Chaetomium thermophilum CTHT_0018760 (MYND-type domain-containing protein) [G0S2W8]

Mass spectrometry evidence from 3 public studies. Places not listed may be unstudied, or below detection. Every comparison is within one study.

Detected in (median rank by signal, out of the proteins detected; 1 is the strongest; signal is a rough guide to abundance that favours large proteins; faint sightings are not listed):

mycelium	#420 of 3700 (1 study)
cultured cells	#1200 of 5000 (1 study)

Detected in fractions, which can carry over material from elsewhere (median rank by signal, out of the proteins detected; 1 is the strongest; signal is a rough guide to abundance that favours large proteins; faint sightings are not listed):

cultured cells, high-molecular-weight SEC fractions	#630 of 3000 (1 study)